Mus musculus B3galt1 Beta-1,3-galactosyltransferase 1

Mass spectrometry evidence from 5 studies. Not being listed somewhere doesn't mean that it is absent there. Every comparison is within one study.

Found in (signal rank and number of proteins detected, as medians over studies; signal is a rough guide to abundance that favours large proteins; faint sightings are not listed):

liver; rank 5900 of 8600 (3 studies, 2800 to 6000)

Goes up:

C26 tumour-bearing cachexia vs PBS control, both vehicle-treated — liver of adult male CD2F1 mice — 3.9-fold (n=4)

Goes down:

CDAHFD vs regular chow — liver of mice — 1.6-fold (n=6)
high-fat diet vs normal chow diet — liver of mice — 2.4-fold (n=8)